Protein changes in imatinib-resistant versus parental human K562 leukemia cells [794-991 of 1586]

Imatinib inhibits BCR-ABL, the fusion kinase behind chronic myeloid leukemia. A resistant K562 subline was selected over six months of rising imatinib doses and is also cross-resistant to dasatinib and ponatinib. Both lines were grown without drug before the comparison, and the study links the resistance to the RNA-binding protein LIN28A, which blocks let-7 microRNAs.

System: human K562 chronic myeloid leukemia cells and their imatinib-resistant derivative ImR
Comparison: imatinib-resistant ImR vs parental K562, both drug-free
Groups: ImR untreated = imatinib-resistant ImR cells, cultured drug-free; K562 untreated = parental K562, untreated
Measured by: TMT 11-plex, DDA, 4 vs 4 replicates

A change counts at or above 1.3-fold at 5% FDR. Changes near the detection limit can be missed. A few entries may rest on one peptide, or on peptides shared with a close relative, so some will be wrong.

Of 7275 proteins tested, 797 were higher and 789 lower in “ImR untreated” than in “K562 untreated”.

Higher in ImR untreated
PRTFDC1 Phosphoribosyltransferase domain-containing protein 1 | 1.6x, 4/4 agree
RAB27A Ras-related protein Rab-27A | 1.6x, 4/4 agree
TSPO Translocator protein | 1.6x, 4/4 agree
DNAAF5 Dynein axonemal assembly factor 5 | 1.6x, 4/4 agree
WDR6 tRNA (34-2'-O)-methyltransferase regulator WDR6 | 1.6x, 4/4 agree
RAB12 Ras-related protein Rab-12 | 1.6x, 4/4 agree
ARL8B ADP-ribosylation factor-like protein 8B | 1.6x, 4/4 agree
MRPL37 Large ribosomal subunit protein mL37 | 1.6x, 4/4 agree
TM7SF3 Transmembrane 7 superfamily member 3 | 1.6x, 4/4 agree
GFM1 Elongation factor G, mitochondrial | 1.6x, 4/4 agree
PRPS1 Ribose-phosphate pyrophosphokinase 1 | 1.6x, 4/4 agree
NUS1 Dehydrodolichyl diphosphate synthase complex subunit NUS1 | 1.6x, 4/4 agree
TUBA1A Tubulin alpha-1A chain | 1.6x, 4/4 agree
WDR45 WD repeat domain phosphoinositide-interacting protein 4 | 1.6x, 4/4 agree
MOB2 MOB kinase activator 2 | 1.6x, 4/4 agree
ATP5MF ATP synthase F(0) complex subunit f, mitochondrial | 1.6x, 4/4 agree
SCARB1 Scavenger receptor class B member 1 | 1.6x, 4/4 agree
TTYH3 Protein tweety homolog 3 | 1.6x, 4/4 agree
MCAM Cell surface glycoprotein MUC18 | 1.6x, 4/4 agree
TGFBI Transforming growth factor-beta-induced protein ig-h3 | 1.6x, 4/4 agree
MAGEB1 Melanoma-associated antigen B1 | 1.6x, 4/4 agree
MRPL19 Large ribosomal subunit protein bL19m | 1.6x, 4/4 agree
FPGS Folylpolyglutamate synthase, mitochondrial | 1.6x, 4/4 agree
PKP2 Plakophilin-2 | 1.6x, 4/4 agree
ZNF460 Zinc finger protein 460 | 1.6x, 4/4 agree
OXNAD1 Oxidoreductase NAD-binding domain-containing protein 1 | 1.6x, 4/4 agree
NDFIP1 NEDD4 family-interacting protein 1 | 1.6x, 4/4 agree
TTI1 TELO2-interacting protein 1 homolog | 1.6x, 4/4 agree
COQ3 Ubiquinone biosynthesis O-methyltransferase, mitochondrial | 1.6x, 4/4 agree
EIF6 Eukaryotic translation initiation factor 6 | 1.6x, 4/4 agree
HGH1 Protein HGH1 homolog | 1.6x, 4/4 agree
EIF2B1 Translation initiation factor eIF2B subunit alpha | 1.6x, 4/4 agree
COQ5 2-methoxy-6-polyprenyl-1,4-benzoquinol methylase, mitochondrial | 1.6x, 4/4 agree
RBMXL1 RNA binding motif protein, X-linked-like-1 | 1.6x, 4/4 agree
ABCC10 ATP-binding cassette sub-family C member 10 | 1.6x, 4/4 agree
CHST2 Carbohydrate sulfotransferase 2 | 1.6x, 4/4 agree
PDHX Pyruvate dehydrogenase protein X component, mitochondrial | 1.6x, 4/4 agree
EIF2S3 Eukaryotic translation initiation factor 2 subunit 3 | 1.6x, 4/4 agree
POSTN Periostin | 1.6x, 4/4 agree
KDSR 3-ketodihydrosphingosine reductase | 1.6x, 4/4 agree
ARMC9 LisH domain-containing protein ARMC9 | 1.6x, 4/4 agree
NOC4L Nucleolar complex protein 4 homolog | 1.5x, 4/4 agree
TBL1Y F-box-like/WD repeat-containing protein TBL1Y | 1.5x, 4/4 agree
FBXW9 F-box/WD repeat-containing protein 9 | 1.5x, 4/4 agree
INPP5K Inositol polyphosphate 5-phosphatase K | 1.5x, 4/4 agree
SLC25A22 Mitochondrial glutamate carrier 1 | 1.5x, 4/4 agree
DLAT Dihydrolipoyllysine-residue acetyltransferase component of pyruvate dehydrogenase complex, mitochondrial | 1.5x, 4/4 agree
MAP1LC3B2 Microtubule-associated protein 1 light chain 3 beta 2 | 1.5x, 4/4 agree
MT-ND2 NADH-ubiquinone oxidoreductase chain 2 | 1.5x, 4/4 agree
AHCY Adenosylhomocysteinase | 1.5x, 4/4 agree
RNF121 E3 ubiquitin ligase RNF121 | 1.5x, 4/4 agree
NCKAP1L Nck-associated protein 1-like | 1.5x, 4/4 agree
GOT2 Aspartate aminotransferase, mitochondrial | 1.5x, 4/4 agree
ALKBH1 Nucleic acid dioxygenase ALKBH1 | 1.5x, 4/4 agree
GPATCH2 G patch domain-containing protein 2 | 1.5x, 4/4 agree
ARF1 ADP-ribosylation factor 1 | 1.5x, 4/4 agree
TTC17 Tetratricopeptide repeat protein 17 | 1.5x, 4/4 agree
TRMT61A tRNA (adenine(58)-N(1))-methyltransferase catalytic subunit TRMT61A | 1.5x, 4/4 agree
MRPL13 Large ribosomal subunit protein uL13m | 1.5x, 4/4 agree
NR2C2 Nuclear receptor subfamily 2 group C member 2 | 1.5x, 4/4 agree
KRT8 Keratin, type II cytoskeletal 8 | 1.5x, 4/4 agree
ISCA1 Iron-sulfur cluster assembly 1 homolog, mitochondrial | 1.5x, 2/2 agree
L3MBTL3 Lethal(3)malignant brain tumor-like protein 3 | 1.5x, 4/4 agree
SLC25A1 Tricarboxylate transport protein, mitochondrial | 1.5x, 4/4 agree
RABAC1 Prenylated Rab acceptor protein 1 | 1.5x, 4/4 agree
TIMP1 Metalloproteinase inhibitor 1 | 1.5x, 4/4 agree
TMED7 Transmembrane emp24 domain-containing protein 7 | 1.5x, 4/4 agree
TMEM161B Transmembrane protein 161B | 1.5x, 4/4 agree
MRPL39 Large ribosomal subunit protein mL39 | 1.5x, 4/4 agree
VWA5A von Willebrand factor A domain-containing protein 5A | 1.5x, 4/4 agree
RPS6KA3 Ribosomal protein S6 kinase alpha-3 | 1.5x, 4/4 agree
CHID1 Chitinase domain-containing protein 1 | 1.5x, 4/4 agree
MRPL16 Large ribosomal subunit protein uL16m | 1.5x, 4/4 agree
RABL2A Rab-like protein 2A | 1.5x, 4/4 agree
LZTR1 Leucine-zipper-like transcriptional regulator 1 | 1.5x, 4/4 agree
YARS2 Tyrosine--tRNA ligase, mitochondrial | 1.5x, 4/4 agree
CLPTM1L Lipid scramblase CLPTM1L | 1.5x, 4/4 agree
GPCPD1 Glycerophosphocholine phosphodiesterase GPCPD1 | 1.5x, 4/4 agree
MRPS18A Large ribosomal subunit protein mL66 | 1.5x, 4/4 agree
ST6GAL1 Beta-galactoside alpha-2,6-sialyltransferase 1 | 1.5x, 2/2 agree
RAB7A Ras-related protein Rab-7a | 1.5x, 4/4 agree
TMEM70 Transmembrane protein 70, mitochondrial | 1.5x, 4/4 agree
NAB2 NGFI-A-binding protein 2 | 1.5x, 4/4 agree
PRKG1 cGMP-dependent protein kinase 1 | 1.5x, 4/4 agree
PHYH Phytanoyl-CoA dioxygenase, peroxisomal | 1.5x, 4/4 agree
ATPAF2 ATP synthase mitochondrial F1 complex assembly factor 2 | 1.5x, 4/4 agree
PARVB Beta-parvin | 1.5x, 4/4 agree
RUVBL1 RuvB-like 1 | 1.5x, 4/4 agree
FN1 Fibronectin | 1.5x, 4/4 agree
ANAPC5 Anaphase-promoting complex subunit 5 | 1.5x, 4/4 agree
NADK2 NAD kinase 2, mitochondrial | 1.5x, 4/4 agree
P3H3 Prolyl 3-hydroxylase 3 | 1.5x, 4/4 agree
ASNS Asparagine synthetase [glutamine-hydrolyzing] | 1.5x, 4/4 agree
RAB4A Ras-related protein Rab-4A | 1.5x, 4/4 agree
SPCS3 Signal peptidase complex subunit 3 | 1.5x, 4/4 agree
LIG4 DNA ligase 4 | 1.5x, 4/4 agree
WWC2 Protein WWC2 | 1.5x, 4/4 agree
GOLGA7 Golgin subfamily A member 7 | 1.5x, 4/4 agree
TRMT1 tRNA (guanine(26)-N(2))-dimethyltransferase | 1.5x, 4/4 agree

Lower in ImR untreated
PDLIM1 PDZ and LIM domain protein 1 | 1.5x, 4/4 agree
MIER1 Mesoderm induction early response protein 1 | 1.5x, 4/4 agree
CTSB Cathepsin B | 1.5x, 4/4 agree
CYRIA CYFIP-related Rac1 interactor A | 1.5x, 4/4 agree
TAOK1 Serine/threonine-protein kinase TAO1 | 1.5x, 4/4 agree
FKBP7 Peptidyl-prolyl cis-trans isomerase FKBP7 | 1.5x, 4/4 agree
RHAG Ammonium transporter Rh type A | 1.5x, 4/4 agree
PLD3 5'-3' exonuclease PLD3 | 1.5x, 4/4 agree
CWC25 Pre-mRNA-splicing factor CWC25 homolog | 1.5x, 4/4 agree
RABL6 Rab-like protein 6 | 1.5x, 4/4 agree
ZNF512 Zinc finger protein 512 | 1.5x, 4/4 agree
SDF4 45 kDa calcium-binding protein | 1.5x, 4/4 agree
CBX5 Chromobox protein homolog 5 | 1.5x, 4/4 agree
GMIP GEM-interacting protein | 1.5x, 4/4 agree
TMLHE Trimethyllysine dioxygenase, mitochondrial | 1.5x, 4/4 agree
SARS1 Serine--tRNA ligase, cytoplasmic | 1.5x, 4/4 agree
GIT1 ARF GTPase-activating protein GIT1 | 1.5x, 4/4 agree
SLC4A1AP Kanadaptin | 1.5x, 4/4 agree
MSRA Mitochondrial peptide methionine sulfoxide reductase | 1.5x, 4/4 agree
SNUPN Snurportin-1 | 1.5x, 4/4 agree
STRBP Spermatid perinuclear RNA-binding protein | 1.5x, 4/4 agree
EMD Emerin | 1.5x, 4/4 agree
USP17L3 Ubiquitin carboxyl-terminal hydrolase 17-like protein 3 | 1.5x, 4/4 agree
OSBPL3 Oxysterol-binding protein-related protein 3 | 1.5x, 4/4 agree
ANLN Anillin | 1.5x, 4/4 agree
DTWD2 tRNA-uridine aminocarboxypropyltransferase 2 | 1.5x, 4/4 agree
ANP32E Acidic leucine-rich nuclear phosphoprotein 32 family member E | 1.5x, 4/4 agree
NPTN Neuroplastin | 1.5x, 4/4 agree
MAP4K4 Mitogen-activated protein kinase kinase kinase kinase 4 | 1.5x, 4/4 agree
AGL Glycogen debranching enzyme | 1.5x, 4/4 agree
VAT1 Synaptic vesicle membrane protein VAT-1 homolog | 1.5x, 4/4 agree
MSL1 Male-specific lethal 1 homolog | 1.5x, 4/4 agree
PIN4 Peptidyl-prolyl cis-trans isomerase NIMA-interacting 4 | 1.5x, 4/4 agree
DBN1 Drebrin | 1.5x, 4/4 agree
EPS15L1 Epidermal growth factor receptor substrate 15-like 1 | 1.5x, 4/4 agree
RELCH RAB11-binding protein RELCH | 1.5x, 4/4 agree
DNAJC3 DnaJ homolog subfamily C member 3 | 1.5x, 4/4 agree
UPF3B Regulator of nonsense transcripts 3B | 1.5x, 4/4 agree
REL Proto-oncogene c-Rel | 1.5x, 4/4 agree
DMXL2 DmX-like protein 2 | 1.5x, 4/4 agree
SMAD3 Mothers against decapentaplegic homolog 3 | 1.5x, 4/4 agree
PAGR1 PAXIP1-associated glutamate-rich protein 1 | 1.5x, 4/4 agree
HNRNPCL1 Heterogeneous nuclear ribonucleoprotein C-like 1 | 1.5x, 4/4 agree
MPHOSPH10 U3 small nucleolar ribonucleoprotein protein MPP10 | 1.5x, 4/4 agree
MAVS Mitochondrial antiviral-signaling protein | 1.5x, 4/4 agree
ERMP1 Endoplasmic reticulum metallopeptidase 1 | 1.5x, 4/4 agree
GSDME Gasdermin-E | 1.5x, 4/4 agree
ZMAT2 Zinc finger matrin-type protein 2 | 1.5x, 4/4 agree
INSIG1 Insulin-induced gene 1 protein | 1.5x, 2/2 agree
FLNB Filamin-B | 1.5x, 4/4 agree
EIF4H Eukaryotic translation initiation factor 4H | 1.5x, 4/4 agree
KIF4A Chromosome-associated kinesin KIF4A | 1.5x, 4/4 agree
RTF1 RNA polymerase-associated protein RTF1 homolog | 1.5x, 4/4 agree
ZMIZ2 Zinc finger MIZ domain-containing protein 2 | 1.5x, 4/4 agree
THOC2 THO complex subunit 2 | 1.5x, 4/4 agree
SHKBP1 SH3KBP1-binding protein 1 | 1.5x, 4/4 agree
SLC6A8 Sodium- and chloride-dependent creatine transporter 1 | 1.5x, 4/4 agree
IRF2BP2 Interferon regulatory factor 2-binding protein 2 | 1.5x, 4/4 agree
WDR44 WD repeat-containing protein 44 | 1.5x, 4/4 agree
MDH1 Malate dehydrogenase, cytoplasmic | 1.5x, 4/4 agree
UBE2H Ubiquitin-conjugating enzyme E2 H | 1.5x, 4/4 agree
GPBP1L1 Vasculin-like protein 1 | 1.5x, 4/4 agree
TMEM167B Protein kish-B | 1.5x, 2/2 agree
STAM2 Signal transducing adapter molecule 2 | 1.5x, 4/4 agree
OLA1 Obg-like ATPase 1 | 1.5x, 4/4 agree
TAF9 Transcription initiation factor TFIID subunit 9 | 1.5x, 4/4 agree
PQBP1 Polyglutamine-binding protein 1 | 1.5x, 4/4 agree
DUT Deoxyuridine 5'-triphosphate nucleotidohydrolase, mitochondrial | 1.5x, 4/4 agree
STING1 Stimulator of interferon genes protein | 1.5x, 4/4 agree
KHK Ketohexokinase | 1.5x, 4/4 agree
PUDP Pseudouridine-5'-phosphatase | 1.5x, 4/4 agree
LTV1 Protein LTV1 homolog | 1.5x, 4/4 agree
FMR1 Fragile X messenger ribonucleoprotein 1 | 1.5x, 4/4 agree
XIAP E3 ubiquitin-protein ligase XIAP | 1.5x, 4/4 agree
RREB1 Ras-responsive element-binding protein 1 | 1.5x, 4/4 agree
SGPL1 Sphingosine-1-phosphate lyase 1 | 1.5x, 4/4 agree
IGF2BP3 Insulin-like growth factor 2 mRNA-binding protein 3 | 1.5x, 4/4 agree
MKI67 Proliferation marker protein Ki-67 | 1.5x, 4/4 agree
RRBP1 Ribosome-binding protein 1 | 1.5x, 4/4 agree
HAGH Hydroxyacylglutathione hydrolase, mitochondrial | 1.5x, 4/4 agree
MAP4 Microtubule-associated protein 4 | 1.5x, 4/4 agree
DRG1 Developmentally-regulated GTP-binding protein 1 | 1.5x, 4/4 agree
ERO1A ERO1-like protein alpha | 1.5x, 4/4 agree
CARHSP1 Calcium-regulated heat-stable protein 1 | 1.5x, 4/4 agree
PBXIP1 Pre-B-cell leukemia transcription factor-interacting protein 1 | 1.5x, 4/4 agree
GORASP2 Golgi reassembly-stacking protein 2 | 1.5x, 4/4 agree
HIP1R Huntingtin-interacting protein 1-related protein | 1.5x, 4/4 agree
PRIMPOL DNA-directed primase/polymerase protein | 1.5x, 4/4 agree
C2orf49 Ashwin | 1.5x, 4/4 agree
RAB4B Ras-related protein Rab-4B | 1.5x, 4/4 agree
CDC27 Cell division cycle protein 27 homolog | 1.5x, 4/4 agree
SERF2 Small EDRK-rich factor 2 | 1.5x, 4/4 agree
POU2F1 POU domain, class 2, transcription factor 1 | 1.5x, 4/4 agree
BAZ2B Bromodomain adjacent to zinc finger domain protein 2B | 1.5x, 4/4 agree
GRB10 Growth factor receptor-bound protein 10 | 1.5x, 4/4 agree
HSPA1A Heat shock 70 kDa protein 1A | 1.5x, 4/4 agree
SKA3 Spindle and kinetochore-associated protein 3 | 1.5x, 4/4 agree
ITSN2 Intersectin-2 | 1.5x, 4/4 agree
PKN1 Serine/threonine-protein kinase N1 | 1.5x, 4/4 agree